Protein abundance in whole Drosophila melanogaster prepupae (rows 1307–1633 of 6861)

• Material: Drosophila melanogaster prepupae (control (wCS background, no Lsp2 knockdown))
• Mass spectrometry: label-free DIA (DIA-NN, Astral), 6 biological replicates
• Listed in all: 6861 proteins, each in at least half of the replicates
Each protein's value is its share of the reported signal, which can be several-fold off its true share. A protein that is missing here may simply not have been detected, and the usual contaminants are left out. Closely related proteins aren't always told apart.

• Dmel\CG43085 – HDC10707 [Q6IL18]	81 ppm
• GstD9 – Glutathione S transferase D9, isoform A [Q9VGA0]	81 ppm
• Vps35 – Vacuolar protein sorting-associated protein 35 [Q7KVL7]	81 ppm
• Taf1 – Transcription initiation factor TFIID subunit 1 [P51123]	81 ppm
• CG5721 – Armadillo repeat-containing protein 6 homolog [Q7K486]	81 ppm
• mago – Protein mago nashi [P49028]	81 ppm
• MRP – Multidrug-Resistance like protein 1, isoform I [Q7KTC0]	81 ppm
• Glut1 – Glucose transporter type 1 [Q8IRI6]	81 ppm, found in 3 of 6
• Wdfy2 – LD41958p [Q9VKW1]	80 ppm
• Gmap – Golgi microtubule-associated protein, isoform D [A0A4D6K5M0]	80 ppm
• Tina-1 – Troponin C-akin-1 protein [Q9W0Y1]	80 ppm
• cv-d – Crossveinless d [Q9VF24]	80 ppm
• Mmp2 – Matrix metalloproteinase-2 [Q8MPP3]	80 ppm
• Rpi – ribose-5-phosphate isomerase [Q8MLS2]	80 ppm
• Dhrs4 – Dehydrogenase/reductase 4 [Q9VRJ4]	80 ppm
• cpb – F-actin-capping protein subunit beta [P48603]	80 ppm
• MSBP – LD12946p [Q9VXM4]	80 ppm
• eIF5 – Eukaryotic translation initiation factor 5 [Q9VXK6]	80 ppm
• Hmgcl – hydroxymethylglutaryl-CoA lyase [Q9VM58]	80 ppm
• ArgRS – Probable arginine--tRNA ligase, cytoplasmic [Q9VXN4]	80 ppm
• wbl – Protein windbeutel [O44342]	80 ppm
• ND-AGGG – GEO11417p1 [Q7PL91]	79 ppm
• CG8775 – glutamyl aminopeptidase [Q9VFW7]	79 ppm
• Dmel\CG11594 – FGGY carbohydrate kinase domain-containing protein [Q9VZJ8]	79 ppm
• Hrb27C – Heterogeneous nuclear ribonucleoprotein 27C [P48809]	79 ppm
• SPH93 – Phenoloxidase-activating factor 2 [Q9VJD7]	79 ppm
• obst-E – Protein obstructor-E [Q9VMM6]	79 ppm
• Cyp28d1 – Probable cytochrome P450 28d1 [Q9VMT5]	79 ppm
• Dmel\CG5381 – Uncharacterized protein, isoform A [Q9VKZ6]	79 ppm
• CG17202 – c-Myc-binding protein homolog [Q9VG76]	79 ppm
• Myb – Myb protein [P04197]	79 ppm
• bsk – Stress-activated protein kinase JNK [P92208]	79 ppm
• Gale – UDP-glucose 4-epimerase [Q9W0P5]	79 ppm
• HSPC300 – FI14118p [Q8MLQ0]	79 ppm
• Dmel\CG6638 – Isovaleryl-CoA dehydrogenase, mitochondrial [Q9VSL9]	79 ppm
• RpL17 – Large ribosomal subunit protein uL22 [Q9W3W8]	78 ppm
• Ncc69 – Sodium chloride cotransporter 69, isoform C [M9PCA7]	78 ppm
• Vha68-1 – V-type proton ATPase catalytic subunit A isoform 1 [P48602]	78 ppm
• Pvr – PDGF- and VEGF-receptor related, isoform J [E1JHB7]	78 ppm
• Pfdn1 – GEO07746p1 [Q9VMH8]	78 ppm
• Desat1 – Desaturase 1, isoform A [Q7K4Y0]	78 ppm
• Dmel\CG6567 – palmitoyl-protein hydrolase [Q9VGV9]	78 ppm
• Dmel\CG1416 – LD43819p [Q9V9Q4]	78 ppm
• SmD2 – Probable small nuclear ribonucleoprotein Sm D2 [Q9VI10]	78 ppm
• Cpr49Ac – Cuticular protein 49Ac, isoform C [Q7JR69]	78 ppm
• MAP1A – Methionine aminopeptidase [Q9VC48]	78 ppm
• NTPase – NTPase, isoform F [M9PBV2]	77 ppm
• Dmel\CG31548 – Ketoreductase domain-containing protein [Q8IPP8]	77 ppm
• Usp10 – ubiquitinyl hydrolase 1 [Q9W0L7]	77 ppm
• Opa1 – Dynamin-like GTPase OPA1, mitochondrial [A0A0B4LGF5]	77 ppm
• GstO3 – Glutathione S transferase O3 [Q9VSL2]	77 ppm, found in 5 of 6
• Dmel\CG8774 – Aminopeptidase [Q9VFW8]	77 ppm
• DnaJ-1 – DnaJ protein homolog 1 [Q24133]	77 ppm
• scb – Integrin alpha-PS3 [O44386]	77 ppm
• Dmel\CG33346 – Endonuclease [Q7KRX0]	77 ppm
• Ugt317A1 – RE07815p [Q9W228]	77 ppm
• Ugt37A2 – UDP-glycosyltransferase family 37 member A2 [Q9VG30]	77 ppm
• Eps-15 – Epidermal growth factor receptor pathway substrate clone 15, isoform B [Q8MMD2]	77 ppm
• ics – Icarus, isoform A [Q9V428]	77 ppm
• spas – Spastin [Q8I0P1]	77 ppm
• RpL7-like – IP16805p [Q9VKC1]	77 ppm
• Chmp1 – Charged multivesicular body protein 1, isoform A [Q95SH2]	77 ppm
• Dmel\CG5515 – FI08802p [Q9VCB9]	76 ppm
• Stoml2 – IP15825p [Q9W1F7]	76 ppm
• anon-WO0172774.138 – GM09977p [Q9VSC5]	76 ppm
• Cyp6a8 – Cytochrome P450 6a8 [Q27593]	75 ppm
• BG:DS01759.2 – Uncharacterized protein, isoform A [Q9V3Y7]	75 ppm
• Ggamma30A – Guanine nucleotide-binding protein subunit gamma-e [Q9NFZ3]	75 ppm
• lig – Protein lingerer [Q86S05]	75 ppm
• Spn27A – Serine protease inhibitor 27A [Q9V3N1]	75 ppm
• lva – Protein lava lamp [Q8MSS1]	75 ppm
• HnRNP-K – Heterogeneous nuclear ribonucleoprotein K, isoform C [E1JGN7]	75 ppm
• CG9338 – UPAR/Ly6 domain-containing protein CG9338 [Q9VIH9]	75 ppm
• jdp – J domain-containing protein [Q9TVP3]	75 ppm
• l(3)mbn – Protein lethal(3)malignant blood neoplasm 1 [P52302]	75 ppm
• Unc-115a – Uncoordinated 115a, isoform H [A0A0B4LGY0]	75 ppm
• Dmel\CG17919 – GH14494p [Q9VI09]	75 ppm
• sds22 – Dynein axonemal assembly factor 1 homolog [Q9VEK8]	75 ppm
• Nop60B – H/ACA ribonucleoprotein complex subunit 4 [O44081]	75 ppm
• Dmel\CG3662 – Integral membrane protein 2 [Q9VPT9]	74 ppm
• Acox3 – Acyl-coenzyme A oxidase [Q9VMD7]	74 ppm
• Mvk – Mevalonate kinase [Q7K2V9]	74 ppm
• Gp210 – Nuclear pore membrane glycoprotein 210 [A1Z6H7]	74 ppm
• Tim9a – Mitochondrial import inner membrane translocase subunit Tim9 [Q9VYD7]	74 ppm
• yellow-e – RE55542p [Q9VFV1]	74 ppm
• Dsp1 – High mobility group protein DSP1 [Q24537]	74 ppm
• spidey – RH59310p [Q9W3N1]	74 ppm
• Hsc70-1 – Heat shock 70 kDa protein cognate 1 [P29843]	74 ppm
• 15010468 – Haloacid dehalogenase-like hydrolase domain-containing protein 2 [Q9VLM9]	74 ppm
• Mtr4 – RNA helicase [Q9Y134]	74 ppm
• snf – U1 small nuclear ribonucleoprotein A [P43332]	74 ppm
• kto – Mediator of RNA polymerase II transcription subunit 12 [Q9VW47]	74 ppm
• EG:BACR42I17.2 – EG:BACR42I17.2 protein [Q9V3I0]	74 ppm
• Dmel\CG8507 – LD29322p [Q9VH64]	74 ppm
• sgll – pyridoxal 5'-phosphate synthase [Q7KSW3]	73 ppm
• Dmel\CG3702 – LP05054p [Q9VQX6]	73 ppm
• Tsp29Fa – Tetraspanin [Q9VLH1]	73 ppm
• Egm – Complex I assembly factor Egm, mitochondrial [Q5U117]	73 ppm
• alpha-Est5 – Alpha-Esterase-5, isoform B [A0A0B4K6V8]	73 ppm
• Qsox1 – Sulfhydryl oxidase [Q7JQR3]	73 ppm
• boca – LDLR chaperone boca [Q8T9B6]	73 ppm
• Ocrl – EG:86E4.5 protein [O46094]	73 ppm
• Dek – Dek, isoform C [A1ZAK3]	73 ppm
• Dmel\CG7878 – RNA helicase [Q7K4L8]	73 ppm
• GCS1 – Mannosyl-oligosaccharide glucosidase [Q9VZ04]	73 ppm
• EG:BACR7A4.13 – EG:BACR7A4.13 protein [Q9V3J5]	73 ppm
• Dmel\CG11893 – IP11926p [Q9VBT2]	73 ppm
• RhoL – Ras-like GTP-binding protein RhoL [Q24192]	73 ppm
• pzg – LD15904p [Q9VP57]	73 ppm
• Clic – Chloride intracellular channel Clic [Q9VY78]	73 ppm
• ksr – AT08303p [Q24171]	73 ppm
• Dmel\CG34228 – HDC05827 [Q6IGN6]	73 ppm
• EMC1 – ER membrane protein complex subunit 1 [Q9VHY6]	73 ppm
• Shawn – Solute carrier family 25 protein Shawn [Q9VWG0]	72 ppm, found in 4 of 6
• BcDNA:RH42907 – MIP21654p [Q8IQB7]	72 ppm
• EloC – Elongin-C [Q7JWD6]	72 ppm
• Dmel\CG8531 – LD27406p [Q7K0W1]	72 ppm
• Ggamma1 – Guanine nucleotide-binding protein subunit gamma-1 [P38040]	72 ppm
• Nsun2 – tRNA (cytosine(34)-C(5))-methyltransferase [Q9W4M9]	72 ppm
• CG117799 – Mitochondrial import inner membrane translocase subunit TIM44 [Q9VDZ7]	72 ppm
• LSm7 – U6 snRNA-associated Sm-like protein LSm7 [Q9VJI7]	72 ppm
• Ssb-c31a – RNA polymerase II transcriptional coactivator [Q9VLR5]	72 ppm
• Dbct – Dihydrolipoamide acetyltransferase component of pyruvate dehydrogenase complex [Q9VXY3]	72 ppm
• Dmel\CG18547 – IP11040p [Q9VGF3]	72 ppm
• CG5521 – Probable Rho GTPase-activating protein CG5521 [Q9VB98]	72 ppm
• Cda4 – Chitin deacetylase-like 4 [Q9VR69]	72 ppm
• Elys – Protein ELYS homolog [Q9VWE6]	72 ppm
• Afg3l2 – AFG3 like matrix AAA peptidase subunit 2, isoform A [Q8T4G5]	72 ppm
• GstT4 – GH16740p [Q8MRM0]	72 ppm
• ImpE2 – 20-hydroxyecdysone protein [P29681]	72 ppm
• eIF3m – Eukaryotic translation initiation factor 3 subunit M [Q7JVI3]	72 ppm
• RpL29 – Large ribosomal subunit protein eL29 [Q24154]	71 ppm
• ens – Ensconsin, isoform F [A8JNK1]	71 ppm
• Dmel\CG8187 – LD35843p [Q7K1W5]	71 ppm
• Jupiter – Microtubule-associated protein Jupiter [Q9I7K0]	71 ppm
• Ufl1 – E3 UFM1-protein ligase 1 homolog [Q9VI55]	71 ppm
• Sin3A – Sin3A, isoform G [A0A0B4K765]	71 ppm
• Pxn – Peroxidasin [Q9VZZ4]	71 ppm
• Atox1 – Copper transport protein ATOX1 [M9PD88]	71 ppm
• Srp14 – Signal recognition particle 14 kDa protein [Q9VDL0]	71 ppm
• VhaM9.7-b – V-type proton ATPase subunit [Q9VP18]	71 ppm
• Oatp58Da – Solute carrier organic anion transporter family member [Q9W271]	71 ppm
• Flo1 – Flotillin-1 [O61491]	70 ppm
• brm – ATP-dependent helicase brm [P25439]	70 ppm
• Dmel\CG8545 – LD11307p [A1Z909]	70 ppm
• heph – Hephaestus, isoform W [A0A0B4K6P4]	70 ppm
• Myo31DF – Unconventional myosin ID [Q23978]	70 ppm
• Npl4 – Nuclear protein localization protein 4 homolog [Q9VBP9]	70 ppm
• Aos1 – SUMO-activating enzyme subunit 1 [Q7KSM5]	70 ppm
• Dmel\CG10237 – MIP27352p [Q8INW5]	70 ppm
• Eip63F-1 – Ecdysone-induced protein 63F 1, isoform C [M9MRP5]	70 ppm
• tud – Protein tudor [P25823]	70 ppm
• Vps20 – Vacuolar protein sorting 20, isoform A [Q9W236]	70 ppm
• tkv – receptor protein serine/threonine kinase [Q7KTP1]	70 ppm
• awd – Nucleoside diphosphate kinase [P08879]	70 ppm
• Helz – Helicase with zinc finger, isoform B [Q9VUH9]	70 ppm
• NimC2 – Nimrod C2, isoform B [Q86BL2]	70 ppm
• 5PtaseI – inositol-polyphosphate 5-phosphatase [B7Z0Q2]	70 ppm
• Setd3 – Actin-histidine N-methyltransferase [Q9W3U1]	70 ppm
• emb – Exportin-1 [Q9TVM2]	70 ppm
• GstE13 – Glutathione S transferase E13, isoform A [Q7JVI6]	70 ppm
• Cbs – Cystathionine beta-synthase [Q9VRD9]	70 ppm
• Dis3 – Dis3, isoform A [Q9VC93]	70 ppm
• Dip-C – Xaa-Pro dipeptidase [Q9VG79]	69 ppm
• Fkbp14 – peptidylprolyl isomerase [A0A0B4K7C5]	69 ppm
• for – cGMP-dependent protein kinase, isozyme 2 forms cD4/T1/T3A/T3B [Q03043]	69 ppm
• br – Broad-complex core protein isoform 6 [Q24206]	69 ppm
• Cyp309a1 – Probable cytochrome P450 309a1 [Q9VQD2]	69 ppm
• Ppat-Dpck – Bifunctional phosphopantetheine adenylyltransferase - Dephospho-CoA kinase [Q9VRP4]	69 ppm
• RpS30 – Ribosomal protein S30, isoform A [Q9VDH8]	69 ppm
• Zw10 – Centromere/kinetochore protein zw10 [Q9W4X9]	69 ppm
• oya – guanylate kinase [Q9VTB3]	69 ppm
• Drp1 – Dynamin related protein 1, isoform A [Q9VQE0]	69 ppm
• Msr-110 – EN protein binding protein [Q8IQ63]	69 ppm
• Pdcd4 – Programmed cell death protein 4 [Q9VY91]	69 ppm
• LManII – Alpha-mannosidase [Q9VKV1]	68 ppm
• bor – ATPase family AAA domain-containing protein 3A homolog [Q9VEX6]	68 ppm
• Fmr1 – Fmr1, isoform G [A0A0B4K618]	68 ppm
• FOHSDR – GH01837p [Q9VDC0]	68 ppm
• Sec3 – Exocyst complex component 1 [Q9VVG4]	68 ppm
• RPA2 – Replication factor A protein 2 [Q9VIH1]	68 ppm
• Dscam1 – Cell adhesion molecule Dscam1 [Q0E9H9]	68 ppm
• Dmel\CG31937 – IP05441p [Q9VQ39]	68 ppm
• Hex-A – Phosphotransferase [Q9W330]	68 ppm
• Dmel\CG13185 – Midasin [A8DYB0]	68 ppm
• Srp72 – Signal recognition particle subunit SRP72 [Q9VDK7]	68 ppm
• Mcr – LD23292p [Q9VLT3]	68 ppm
• Treh – Trehalase [Q9W2M2]	68 ppm
• Fas2 – Fasciclin-2 [P34082]	68 ppm
• Cpr11A – Cuticular protein 11A [Q9VYM5]	68 ppm
• Reps – RALBP1 associated Eps domain containing, isoform B [M9NDL7]	68 ppm
• Dmel\CG14419 – RH61722p [Q9W4V3]	68 ppm
• Dmel\CG11892 – GH09761p [Q7K025]	67 ppm
• Tim17b – Translocase of the inner mitochondrial membrane 17b, isoform A [Q7PLT4]	67 ppm
• Dmel\CG9701 – Cytosolic beta-glucosidase [Q9VV98]	67 ppm
• cg5800 – ATP-dependent RNA helicase [Q9VX34]	67 ppm
• SNF4Agamma – LD22662p [Q9VDD2]	67 ppm
• Irp-1A – Iron regulatory protein 1A [Q9VCV4]	67 ppm
• mbf1 – Multiprotein bridging factor 1, isoform E [M9PFR6]	67 ppm
• nes – Lysophospholipid acyltransferase 5 [Q9VVX5]	67 ppm
• Lac – Lachesin [Q24372]	67 ppm
• ATP6AP2 – ATPase H(+)-transporting accessory protein 2 [Q9VHG4]	67 ppm
• Nasp – Nuclear autoantigenic sperm protein homolog [Q9I7K6]	66 ppm
• RanGAP – Ran GTPase activating protein, isoform C [M9PD65]	66 ppm
• plx – Pollux, isoform E [A0A0B4KGK7]	66 ppm
• Sclp – Leucine-rich repeat protein soc-2 homolog [Q9VYS0]	66 ppm
• lark – RNA-binding protein lark [Q94901]	66 ppm
• Ufc1 – Ubiquitin-fold modifier-conjugating enzyme 1 [Q7K1Z5]	66 ppm
• Sfxn2 – Sideroflexin-2 [Q9VVW3]	66 ppm
• Snap25 – Synaptosomal-associated protein 25 [P36975]	66 ppm
• IleRS-m – isoleucine--tRNA ligase [Q9VUY4]	66 ppm
• Dmel\CG7806 – LD42916p [Q9VLP5]	66 ppm
• blo – Bloated, isoform E [A0A0B4LEW1]	66 ppm
• Tango1 – Transport and Golgi organization protein 1 [Q9VMA7]	66 ppm
• Ilk – Integrin linked kinase, isoform A [Q9V400]	66 ppm
• Yif1 – Protein YIF1 [Q8IMR4]	66 ppm
• Nup358 – E3 SUMO-protein ligase RanBP2 [A0A0B4K7J2]	66 ppm
• Dmel\CG2246 – Uncharacterized protein, isoform J [A0A0B4JD23]	66 ppm
• fbl – Fumble, isoform B [Q9VPG5]	66 ppm
• pum – Maternal protein pumilio [P25822]	66 ppm
• Fs(2)Ket – Importin subunit beta [O18388]	66 ppm
• Ak3 – GTP:AMP phosphotransferase, mitochondrial [Q9VGU6]	65 ppm
• Dmel\CG9953 – Serine protease K12H4.7 [Q9VS02]	65 ppm
• DmRH5 – RNA helicase [Q8MZI3]	65 ppm
• sau – Golgi phosphoprotein 3 homolog sauron [Q9VQ93]	65 ppm
• Dmel\CG17109 – N-acyl-aliphatic-L-amino acid amidohydrolase [Q9VCR0]	65 ppm
• Dmel\CG7789 – 3'(2'),5'-bisphosphate nucleotidase 1 [Q9VAG9]	65 ppm
• Arp2 – Actin-related protein 2 [P45888]	65 ppm
• Prosalpha2 – Proteasome subunit alpha type-2 [P40301]	65 ppm
• CG30291 – CDK5RAP3 protein homolog [Q95SK3]	65 ppm
• Edem2 – alpha-1,2-Mannosidase [Q9VK27]	65 ppm
• Atx2 – Ataxin-2 homolog [Q8SWR8]	65 ppm
• Vps29 – Vacuolar protein sorting-associated protein 29 [Q9VPX5]	65 ppm
• Gss2 – Glutathione synthetase [Q86B44]	65 ppm
• TFAM – Mitochondrial transcription factor A, isoform B [Q86BR8]	65 ppm
• Vajk3 – HL02234p [Q9V3Z9]	65 ppm
• dokb – RH45712p [Q9VU75]	65 ppm
• mRpL12 – GM03767p [Q9VSR5]	65 ppm
• Sps1 – Inactive selenide, water dikinase-like protein [O18373]	64 ppm
• S6k – Ribosomal protein S6 kinase [Q94533]	64 ppm
• Unr – RNA-binding protein Unr [B7Z0E2]	64 ppm
• Rop – Protein ROP [Q07327]	64 ppm
• Baldspot – Very long chain fatty acid elongase 6 [Q9VV87]	64 ppm
• eIF3g1 – Eukaryotic translation initiation factor 3 subunit G-1 [Q9W4X7]	64 ppm
• Gmd – GDP-mannose 4,6 dehydratase [Q9VMW9]	64 ppm
• Zn72D – Zinc-finger protein at 72D, isoform B [Q86BI3]	64 ppm
• Dmel\CG13324 – Salivary secreted peptide [A1Z979]	64 ppm
• Klp31E – Kinesin-like protein at 31E, isoform E [E1JHE1]	64 ppm
• Flo2 – Flotillin-2 [O61492]	64 ppm
• Pdss2 – Decaprenyl diphosphate synthase subunit 2, isoform A [Q9VP87]	64 ppm
• Dmel\CG5112 – LD38433p [Q9VBQ5]	64 ppm
• Dmel\CG11927 – LD16635p [Q9VR36]	64 ppm
• Tom40 – Mitochondrial import receptor subunit TOM40 homolog 1 [Q9U4L6]	64 ppm
• CNPYb – Canopy b [Q9VVW7]	64 ppm
• Hao – FMN hydroxy acid dehydrogenase domain-containing protein [A1Z8D3]	63 ppm
• CaMKII – Calcium/calmodulin-dependent protein kinase type II alpha chain [Q00168]	63 ppm
• Pisd – Phosphatidylserine decarboxylase proenzyme, mitochondrial [Q9VCE0]	63 ppm
• Gk1 – glycerol kinase [Q8IRJ9]	63 ppm
• Dmel\CG6878 – Reactive oxygen species modulator 1 [Q9VUM2]	63 ppm
• lectin-24A – Lectin-24A [Q9VQU4]	63 ppm
• eIF4G2 – Eukaryotic translation initiation factor 4G2, isoform A [Q9VCH1]	63 ppm
• Dcp-1 – Caspase-1 [O02002]	63 ppm
• mgl – Megalin, isoform A [A8JTM7]	63 ppm
• Rb97D – Ribonuclear protein at 97D, isoform D [Q59DT6]	63 ppm
• Mi-2 – Chromodomain-helicase-DNA-binding protein Mi-2 homolog [O97159]	63 ppm
• Had2 – L-gulonate 3-dehydrogenase [Q5U1B0]	63 ppm
• Nop56 – Nucleolar protein 56 [Q95WY3]	63 ppm
• Tim9b – Mitochondrial import inner membrane translocase subunit Tim10B [Q9Y0V3]	63 ppm
• tacc – Transforming acidic coiled-coil protein, isoform A [Q8IPN1]	63 ppm
• mahe – RNA helicase [Q9W3M7]	63 ppm
• tsu – RNA-binding protein 8A [Q9V535]	63 ppm
• Snx6 – Sorting nexin 6, isoform B [M9NDI3]	62 ppm
• Ide – Insulin-degrading enzyme [P22817]	62 ppm
• CkIalpha – Casein kinase I isoform alpha [P54367]	62 ppm
• mRpS31 – Small ribosomal subunit protein mS31 [Q9VUX1]	62 ppm
• Dmel\CG11474 – Sugar phosphate phosphatase [Q9W299]	62 ppm
• Cisd – CDGSH iron-sulfur domain protein [Q9VAM6]	62 ppm
• TfIIA-S – Transcription initiation factor IIA subunit 2 [P52656]	62 ppm
• SmB – Small nuclear ribonucleoprotein-associated protein B [Q05856]	62 ppm
• Nrd1 – FI23714p1 [Q9VYT3]	62 ppm
• Amun – Amun, isoform A [Q9VYV4]	62 ppm
• sgg – Shaggy, isoform P [M9PGC4]	62 ppm
• mRpL39 – Large ribosomal subunit protein mL39 [Q9VUJ0]	62 ppm
• Syn1 – Syntrophin-like 1, isoform C [M9PGE3]	62 ppm
• Agpat3 – 1-Acylglycerol-3-phosphate O-acyltransferase 3, isoform E [D5AEK7]	61 ppm
• CalpA – Calpain-A [Q11002]	61 ppm
• anon-WO0172774.24 – UBX domain-containing protein 4 [Q9Y114]	61 ppm
• tau – Microtubule-associated protein [A0A0B4LIT4]	61 ppm
• Gld – Glucose dehydrogenase [FAD, quinone] [P18173]	61 ppm
• Rala – small monomeric GTPase [Q962I2]	61 ppm
• Prp6 – Pre-mRNA-processing factor 6 [Q9VVU6]	61 ppm
• Syx1A – Syntaxin-1A [Q24547]	61 ppm
• nop5 – Nucleolar protein 58 [Q9VM69]	61 ppm
• HmgD – High mobility group protein D [Q05783]	61 ppm
• mfas – MIP15217p [D3DMM4]	61 ppm
• Dmel\CG7320 – MIP25823p1 [Q9VVP2]	61 ppm
• ND-B18 – NADH dehydrogenase [ubiquinone] 1 beta subcomplex subunit 7 [Q9VXZ0]	61 ppm
• Dhod – Dihydroorotate dehydrogenase (quinone), mitochondrial [P32748]	61 ppm
• Gos28 – Golgi SNAP receptor complex member 1 [Q9VE50]	61 ppm
• Vav – Vav guanine nucleotide exchange factor, isoform C [A8JUQ9]	61 ppm
• Pdk – Protein-serine/threonine kinase [A8DY78]	61 ppm
• Dmel\CG5787 – LD23647p [Q9VK59]	60 ppm
• Arc42 – Short-chain specific acyl-CoA dehydrogenase, mitochondrial [Q9VDT1]	60 ppm
• mRpL46 – Large ribosomal subunit protein mL46 [Q9W086]	60 ppm
• whd – carnitine O-palmitoyltransferase [Q7JQH9]	60 ppm
• Dg – Dystroglycan 1 [A0A0C4DHF6]	60 ppm
• Hip1 – Huntingtin interacting protein 1 [Q8MQJ8]	60 ppm
• Dmel\CG15343 – pyridoxal 5'-phosphate synthase [Q9W3G8]	60 ppm
• Dmel\CG14480 – AT07420p [Q7JWU9]	60 ppm
• CG3364 – GH17623p [Q7K332]	60 ppm
• ltl – FI03225p [Q9VS84]	60 ppm
• nebu – HL01062p [Q9VU17]	60 ppm
• Uba5 – Ubiquitin-like modifier-activating enzyme 5 [Q9VYY3]	60 ppm
• Vps60 – Charged multivesicular body protein 5 [Q9VVI9]	60 ppm
• Dmel\CG1943 – GEO05313p1 [Q9VI56]	60 ppm
• unc-45 – FI21225p1 [Q9VHW4]	60 ppm
• Pfdn4 – Probable prefoldin subunit 4 [Q9VRL3]	60 ppm
• msps – Mini spindles, isoform E [A0A0B4K664]	60 ppm
• su(Hw) – Zinc finger protein su(Hw) [P08970]	60 ppm
• CAH9 – Carbonic anhydrase [Q9VB76]	60 ppm
• ste24a – CAAX prenyl protease [Q7K172]	60 ppm
• Alp4 – Alkaline phosphatase 4 [Q24238]	59 ppm
• Vamp7 – Vesicle-associated membrane protein 7 [Q7JYX5]	59 ppm
• YME1L – ATP-dependent zinc metalloprotease YME1L [F3YDF1]	59 ppm
• AttC – Attacin-C [Q95NH6]	59 ppm
• Alg-2 – Apoptosis-linked gene-2 [A8Y589]	59 ppm
• wkd – TBC1 domain family member whacked [Q9VGL8]	59 ppm